**Bos taurus BASP1 Brain acid soluble protein 1**

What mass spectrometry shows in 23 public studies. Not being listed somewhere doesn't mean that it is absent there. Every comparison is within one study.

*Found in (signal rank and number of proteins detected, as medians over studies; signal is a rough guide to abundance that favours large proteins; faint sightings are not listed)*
- cerebral cortex; rank 42 of 1200 (1 study)
- testis; rank 130 of 4400 (1 study)
- 8-12 cell embryo; rank 81 of 1600 (1 study)
- 4-6 cell embryo; rank 91 of 1600 (1 study)
- arcuate nucleus; rank 160 of 4300 (1 study)
- embryo; rank 120 of 1700 (1 study)
- blastocyst; rank 160 of 2200 (2 studies, 120 to 190)
- anterior pituitary; rank 280 of 3800 (1 study)
- vitreous humor; rank 270 of 1200 (1 study)
- endometrial epithelial cells; rank 340 of 1700 (1 study)
- oocytes; rank 310 of 700 (2 studies, 240 to 370)
- milk; rank 270 of 410 (1 study)
- corpus luteum; rank 920 of 1700 (1 study)
- milk somatic cells; rank 980 of 1500 (1 study)
- rumen epithelium; rank 1500 of 3000 (1 study)
- myoblasts; rank 2600 of 4800 (1 study)

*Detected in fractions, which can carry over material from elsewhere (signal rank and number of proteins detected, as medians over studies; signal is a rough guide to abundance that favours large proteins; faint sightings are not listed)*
- rod outer segments, membranes; rank 10 of 2900 (1 study)
- lens cortex, insoluble fraction; rank 29 of 1200 (1 study)
- lens cortex, soluble fraction; rank 29 of 710 (1 study)
- uterine fluid, extracellular vesicles; rank 60 of 1600 (2 studies, 51 to 68)
- seminal plasma, extracellular vesicles; rank 90 of 1800 (1 study)
- retinal rod outer segment discs, membranes; rank 69 of 380 (1 study)
- BL20 cells, extracellular vesicles (Bos taurus with Theileria annulata); rank 210 of 810 (1 study)

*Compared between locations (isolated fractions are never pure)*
- outer cortex region 1 vs outer cortex region 2 — insoluble fraction of lens cortex fiber cells from bovine lenses — 5.5-fold lower (n=4)
- outer cortex region 1 vs outer cortex region 2 — soluble fraction of lens cortex fiber cells from bovine lenses — 5.2-fold lower (n=4)